Title: Homo sapiens Migration and invasion enhancer 1 (MIEN1) (entries 1 to 232 of 465)

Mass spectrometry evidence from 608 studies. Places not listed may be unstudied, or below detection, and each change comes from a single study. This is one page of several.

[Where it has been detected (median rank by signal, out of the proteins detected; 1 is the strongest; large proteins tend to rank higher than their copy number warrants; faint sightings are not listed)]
* Calu-3 cells; no. 510 of 7400 (2 studies, 37 to 990)
* urine; no. 320 of 1500 (9 studies, middle half 270 to 370)
* OE19 cells; no. 490 of 3200 (1 study)
* SK-BR-3 cells; no. 770 of 5600 (3 studies, 150 to 3100)
* OE33 cells; no. 760 of 4600 (2 studies, 670 to 850)
* double-positive cells; no. 940 of 5800 (1 study)
* neurons; no. 970 of 5800 (1 study)
* HCC1937 cells; no. 830 of 4100 (1 study)
* Calu-3 cells (Homo sapiens with Severe acute respiratory syndrome coronavirus 2); no. 1200 of 7400 (4 studies, 37 to 2200)
* neural stem cells; no. 1300 of 8400 (2 studies, 290 to 2200)
* HEK293 Flp-In cells; no. 1300 of 8400 (1 study)
* HMEC-1 cells; no. 850 of 3300 (1 study)
* iPSC-derived dopaminergic neurons; no. 1400 of 8800 (1 study)
* aortic smooth muscle cells; no. 1100 of 5300 (1 study)
* tear fluid; no. 890 of 3000 (3 studies, 210 to 1300)
* red blood cells; no. 520 of 930 (1 study)
* foreskin fibroblasts; no. 1500 of 7200 (1 study)
* leukemic stem/progenitor cells; no. 1500 of 7800 (1 study)
* iPSC-derived midbrain dopaminergic neurons; no. 1400 of 6800 (2 studies, 880 to 2000)
* Purkinje cells; no. 1100 of 3400 (1 study)
* Flp-In 293 cells; no. 1600 of 7700 (1 study)
* vertebra; no. 1400 of 5700 (1 study)
* SK-OV-3 cells; no. 1300 of 4400 (4 studies, 480 to 2500)
* HEL cells; no. 1500 of 5500 (1 study)
* mobilized peripheral blood CD34+ cells; no. 1800 of 8300 (1 study)
* blood neutrophils; no. 1300 of 4000 (4 studies, 1200 to 3100)
* T47D cells; no. 1300 of 3800 (3 studies, 550 to 1700)
* colon goblet cells; no. 1700 of 6800 (1 study)
* semen; no. 890 of 1800 (1 study)
* chronic lymphocytic leukemia cells; no. 1400 of 4000 (2 studies, 1100 to 1600)
* OMM2.5 cells; no. 1200 of 3400 (1 study)
* cardiac endothelial cells; no. 2000 of 8400 (1 study)
* endothelial colony forming cells; no. 1900 of 8300 (1 study)
* exocrine pancreas; no. 1700 of 5800 (2 studies, 1200 to 2100)
* HMy2.C1R cells; no. 1900 of 7700 (1 study)
* SW480 cells; no. 2000 of 8500 (3 studies, 1800 to 2600)
* breast; no. 1900 of 7300 (1 study)
* skull; no. 1600 of 5100 (1 study)
* 22Rv1 cells; no. 1800 of 6300 (4 studies, 1200 to 2000)
* lung endothelial cells; no. 2100 of 8500 (1 study)
* HT-29 cells; no. 2000 of 7500 (5 studies, 1200 to 3900)
* liver endothelial cells; no. 2100 of 8400 (1 study)
* aortic endothelial cells; no. 2100 of 8600 (1 study)
* IGROV1 cells; no. 1600 of 5200 (1 study)
* pancreas; no. 1700 of 5400 (2 studies, 1100 to 2300)
* SKOV3-IP1 cells; no. 1900 of 6300 (1 study)
* jejunal enteroids; no. 1900 of 6700 (1 study)
* U251 cells; no. 1700 of 5400 (3 studies, 1300 to 2600)
* teratoma; no. 1400 of 3400 (1 study)
* neural progenitor cells; no. 2000 of 7300 (3 studies, 1400 to 3600)
* SupT1 cells; no. 1100 of 2300 (1 study)
* jejunal enterocytes; no. 1900 of 6200 (1 study)
* LPS141 cells; no. 2000 of 6600 (1 study)
* gingival fibroblasts (Homo sapiens with Human alphaherpesvirus 1); no. 1700 of 5200 (1 study)
* T cells; no. 1700 of 5100 (3 studies, 1500 to 2400)
* telencephalic organoids; no. 1900 of 5900 (1 study)
* lymphoma cell lines; no. 2300 of 9100 (1 study)
* kidney endothelial cells; no. 2200 of 8500 (1 study)
* skeletal muscle; no. 1300 of 2700 (3 studies, 1000 to 1600)
* breast tumor; no. 1700 of 4800 (2 studies, 1400 to 1900)
* MEG-01 cells; no. 2100 of 7300 (2 studies, 680 to 3500)
* BT-474 cells; no. 1900 of 5800 (4 studies, 220 to 2700)
* IMR-90 cells; no. 2100 of 7500 (1 study)
* jejunal mucosa; no. 2000 of 6400 (1 study)
* Jurkat cells; no. 2000 of 6500 (10 studies, middle half 1500 to 2500)
* neutrophils; no. 1300 of 2800 (4 studies, 1200 to 1700)
* skeletal muscle myotubes; no. 1500 of 3600 (1 study)
* colorectal tumor; no. 2500 of 10000 (1 study)
* brain endothelial cells; no. 2300 of 8500 (1 study)
* MFM223 and MDA-MB-231 cells; no. 2100 of 6900 (1 study)
* HFF-1 cells; no. 2100 of 7200 (2 studies, 1000 to 3300)
* HCT-15 cells; no. 1900 of 5900 (2 studies, 530 to 3300)
* LX-2 cells; no. 2200 of 7300 (2 studies, 1500 to 2800)
* white matter; no. 1500 of 3600 (3 studies, 1300 to 4300)
* blood outgrowth endothelial cells; no. 2300 of 8300 (1 study)
* Panc-1 cells; no. 2200 of 7200 (4 studies, 1400 to 2800)
* CaOV3 cells; no. 1900 of 5000 (1 study)
* oral squamous cell carcinoma tissue; no. 1100 of 1700 (1 study)
* SK-MEL-2 cells; no. 2100 of 6600 (1 study)
* iPSC-derived neuronal cells; no. 2300 of 7600 (1 study)
* myocardium; no. 2100 of 6000 (1 study)
* intestinal epithelial cell monolayers; no. 2000 of 5500 (1 study)
* EBC-1 cells; no. 1900 of 5000 (2 studies, 1600 to 2300)
* HEK293A cells; no. 1800 of 4400 (1 study)
* skin; no. 2000 of 5200 (3 studies, 1700 to 3500)
* DLD-1 cells; no. 2700 of 9300 (2 studies, 2100 to 3200)
* monocyte-derived macrophages; no. 2100 of 5700 (4 studies, 1400 to 3000)
* medulla oblongata; no. 1500 of 2900 (1 study)
* ES-2 cells; no. 1900 of 4800 (1 study)
* H1299 cells; no. 2400 of 7300 (3 studies, 1900 to 4000)
* SW1463 cells; no. 2600 of 8600 (1 study)
* dermal fibroblasts; no. 2100 of 5400 (4 studies, 1700 to 2800)
* intestinal organoid monolayers (Homo sapiens with microbial community); no. 2200 of 6300 (1 study)
* U-87 MG cells; no. 2400 of 7400 (1 study)
* pancreatic islets; no. 2200 of 5800 (2 studies, 2100 to 2300)
* CD8+ CAR-T cells; no. 2300 of 6400 (1 study)
* LNCaP cells; no. 2300 of 6300 (5 studies, 1700 to 4300)
* peripheral blood mononuclear cells; no. 2300 of 6300 (3 studies, 1800 to 3800)
* OVSAHO cells; no. 2000 of 5000 (1 study)
* SH-SY5Y cells; no. 2700 of 8400 (9 studies, middle half 2100 to 3900)
* glioblastoma; no. 2700 of 8300 (2 studies, 2300 to 3000)
* iPSC-derived microglia; no. 2300 of 6500 (1 study)
* OVCAR-8 cells; no. 2300 of 6000 (1 study)
* KURAMOCHI cells; no. 2100 of 5100 (1 study)
* SEM cells; no. 2700 of 8100 (1 study)
* cerebral cortex; no. 2200 of 5500 (4 studies, 1000 to 2900)
* PL45 cells; no. 1500 of 2500 (1 study)
* Caco-2 cells; no. 2500 of 7100 (2 studies, 2300 to 2700)
* HEK293T cells; no. 2500 of 7000 (20 studies, middle half 1800 to 2900)
* kidney; no. 2400 of 6400 (1 study)
* K562 cells; no. 2400 of 6200 (17 studies, middle half 1900 to 3100)
* MM.1S cells; no. 2500 of 6800 (5 studies, 1000 to 5100)
* GP2d cells; no. 2400 of 6200 (1 study)
* HUVEC; no. 2600 of 7500 (4 studies, 2100 to 3500)
* AGS cells; no. 2200 of 5300 (3 studies, 2200 to 4300)
* NCI-H660 cells; no. 3000 of 9500 (1 study)
* hepatocytes; no. 1900 of 3900 (2 studies, 1900 to 2000)
* interventricular septum; no. 2300 of 5400 (1 study)
* H460 cells; no. 2500 of 6500 (1 study)
* HEK293 cells; no. 2600 of 7100 (28 studies, middle half 1900 to 3500)
* HCA2 fibroblasts; no. 1400 of 2000 (1 study)
* rectal cancer; no. 2000 of 4000 (1 study)
* A2780 cells; no. 2700 of 7300 (3 studies, 1800 to 3600)
* BT-549 cells; no. 2700 of 7500 (1 study)
* differentiated neural progenitor cells; no. 2400 of 5900 (1 study)
* HaCaT cells; no. 3000 of 9000 (2 studies, 1800 to 4100)
* liver metastasis; no. 2600 of 7000 (1 study)
* left ventricle; no. 2200 of 5000 (3 studies, 2000 to 2700)
* NCI-H2030 cells; no. 2400 of 5600 (2 studies, 1400 to 3300)
* MelJuSo cells; no. 2600 of 6700 (1 study)
* MCF7-TR cells; no. 1800 of 3100 (1 study)
* BT-20 cells; no. 2000 of 4000 (1 study)
* tumor interstitial fluid; no. 1500 of 2200 (1 study)
* colorectal adenoma; no. 2300 of 5200 (2 studies, 1800 to 2800)
* liver spheroids; no. 2500 of 5900 (1 study)
* temporal cortex; no. 2200 of 4800 (2 studies, 1900 to 2500)
* mature monocyte-derived dendritic cells (Homo sapiens with human herpesvirus 1); no. 2000 of 3800 (1 study)
* skin-derived mast cells; no. 2100 of 4100 (1 study)
* stratum corneum; no. 1900 of 3500 (1 study)
* lung tumor; no. 2700 of 6600 (3 studies, 1800 to 4600)
* heart; no. 1800 of 3100 (2 studies, 920 to 2700)
* colorectal cancer organoids; no. 2600 of 6200 (1 study)
* coronary artery smooth muscle cells; no. 2000 of 3800 (1 study)
* KGN cells; no. 2000 of 3800 (2 studies, 1300 to 2800)
* umbilical vein endothelial cells; no. 2500 of 5900 (3 studies, 2000 to 3900)
* HepG2 cells; no. 2600 of 6200 (17 studies, middle half 2400 to 3800)
* monocyte-derived mature dendritic cells (Homo sapiens with Human alphaherpesvirus 1); no. 2100 of 3900 (1 study)
* A431 cells; no. 2600 of 6200 (2 studies, 1800 to 3500)
* LS174T cells; no. 2300 of 4700 (2 studies, 2000 to 2600)
* Tig120 fibroblasts; no. 2000 of 3500 (1 study)
* A549 cells; no. 2700 of 6500 (23 studies, middle half 1600 to 3400)
* THP-1 cells; no. 2600 of 6100 (4 studies, 1700 to 3600)
* uterine fluid; no. 1700 of 2400 (1 study)
* MCF7 and T47D cells; no. 2900 of 7400 (1 study)
* aortic valve; no. 2100 of 3800 (1 study)
* monocyte-derived mature dendritic cells (Homo sapiens with Human alphaherpesvirus 2); no. 2100 of 3900 (1 study)
* H441 cells; no. 3000 of 7700 (2 studies, 2900 to 3000)
* dental pulp stem cells; no. 2200 of 4400 (1 study)
* monocyte-derived mature dendritic cells; no. 2100 of 3900 (1 study)
* pancreatic neuroendocrine neoplasm; no. 2800 of 7000 (1 study)
* bronchial epithelial cells; no. 2100 of 3700 (1 study)
* mature monocyte-derived dendritic cells; no. 2100 of 3800 (1 study)
* honeycomb cyst airway; no. 2000 of 3500 (1 study)
* neuroepithelial stem cells; no. 2000 of 3200 (1 study)
* low-density neutrophils; no. 2000 of 3200 (1 study)
* coronary artery endothelial cells; no. 2400 of 4800 (2 studies, 1900 to 2800)
* lung; no. 2600 of 5800 (3 studies, 160 to 3000)
* melanoma; no. 3000 of 7300 (3 studies, 870 to 3600)
* HAP1 cells; no. 2900 of 7100 (7 studies, 2300 to 4600)
* premotor cortex; no. 2100 of 3700 (1 study)
* colon mucosa; no. 2400 of 4600 (2 studies, 2100 to 2600)
* frontal cortex; no. 2500 of 5100 (2 studies, 2100 to 2900)
* skin fibroblasts; no. 2600 of 5700 (3 studies, 1900 to 6100)
* hepatocyte-like cells; no. 2000 of 3300 (1 study)
* monocytes; no. 1900 of 3000 (1 study)
* pericytes (Homo sapiens with Severe acute respiratory syndrome coronavirus 2); no. 2800 of 6500 (1 study)
* mature monocyte-derived dendritic cells (Homo sapiens with human herpesvirus 2); no. 2200 of 3800 (1 study)
* brain; no. 2200 of 3900 (2 studies, 1200 to 3100)
* differentiated neurons; no. 2000 of 3200 (1 study)
* hippocampus; no. 2300 of 4100 (1 study)
* iPSC-derived macrophages; no. 2800 of 6400 (2 studies, 1400 to 4300)
* liver; no. 2500 of 4900 (9 studies, middle half 2100 to 2800)
* DU145 cells; no. 2800 of 6200 (2 studies, 2500 to 3100)
* brain microvascular endothelial cells; no. 2500 of 4900 (5 studies, 1700 to 2700)
* granulosa cells; no. 2600 of 5200 (2 studies, 1900 to 3200)
* prostate cancer cells; no. 3500 of 9600 (1 study)
* MCF7 cells; no. 2900 of 6400 (13 studies, middle half 2400 to 3600)
* microglia; no. 3100 of 7200 (1 study)
* pancreatic tumor epithelium; no. 2000 of 3200 (1 study)
* AMO-1 cells; no. 2600 of 5300 (1 study)
* LNCaP AI cells; no. 3000 of 6700 (1 study)
* pelvis; no. 2700 of 5400 (1 study)
* RKO cells; no. 3100 of 7300 (3 studies, 2500 to 4700)
* Hs 766T cells; no. 1900 of 2700 (1 study)
* neuroblastoma cells; no. 2200 of 3800 (1 study)
* NB1 cells; no. 3300 of 8300 (2 studies, 3000 to 3700)
* HT-1080 cells; no. 3000 of 6600 (4 studies, 2500 to 5000)
* kidney tubular epithelial cells; no. 3500 of 9200 (1 study)
* WM239A cells; no. 3100 of 7200 (1 study)
* MDA-MB-415 cells; no. 2300 of 4000 (1 study)
* ileum; no. 2200 of 3500 (1 study)
* mammary xenograft tumor (Homo sapiens with Mus musculus); no. 3300 of 8100 (1 study)
* U2OS cells; no. 3000 of 6700 (7 studies, 1600 to 4800)
* prostate tumor orthograft (Homo sapiens with Mus musculus); no. 2000 of 3000 (1 study)
* primary hepatocytes; no. 2700 of 5400 (2 studies, 1900 to 3600)
* LS1034 cells; no. 3300 of 7900 (1 study)
* Huh7 cells; no. 3300 of 7600 (7 studies, 2000 to 7400)
* iPSC-derived neurons; no. 3200 of 7500 (2 studies, 2000 to 4500)
* NIH:OVCAR-3 cells; no. 2600 of 4900 (1 study)
* myotubes; no. 2600 of 4800 (1 study)
* bone marrow mesenchymal progenitor cells; no. 2200 of 3500 (1 study)
* A549 cells (Homo sapiens with Influenza A virus); no. 3200 of 7100 (4 studies, 1200 to 4100)
* induced neurons; no. 3100 of 6800 (4 studies, 2200 to 4900)
* MV4-11 cells; no. 3300 of 7700 (2 studies, 2600 to 4000)
* SK-MEL-28 cells; no. 4000 of 11000 (1 study)
* BeWo b30 cells; no. 2400 of 4000 (1 study)
* MDA-MB-231 cells; no. 3000 of 6300 (12 studies, middle half 2300 to 3500)
* PC-3 cells; no. 3300 of 7500 (5 studies, 2100 to 3800)
* HCT116 cells; no. 3100 of 6300 (16 studies, middle half 2600 to 3400)
* Caco-2 cells (Homo sapiens with Severe acute respiratory syndrome coronavirus 2); no. 3100 of 6300 (2 studies, 2800 to 3300)
* hTERT RPE-1 cells; no. 3400 of 7800 (2 studies, 2900 to 3900)
* ABC-1 cells; no. 2200 of 3300 (1 study)
* medulloblastoma tumor; no. 3500 of 8300 (1 study)
* Merkel cell carcinoma xenograft tumor (Homo sapiens with Mus musculus); no. 4000 of 11000 (1 study)
* hepatic progenitor cells; no. 2300 of 3400 (1 study)
* GSC456 glioblastoma stem cells; no. 3300 of 7000 (1 study)
* blood; no. 2300 of 3400 (1 study)
* Ramos cells; no. 2900 of 5500 (4 studies, 2200 to 4700)
* MKL-1 cells (Homo sapiens with Merkel cell polyomavirus); no. 2500 of 3900 (1 study)
* A549-ACE2 cells; no. 2900 of 5400 (2 studies, 2800 to 3000)
* RERF-LC-KJ cells; no. 2300 of 3300 (1 study)
* cholangiocytes; no. 3400 of 7500 (1 study)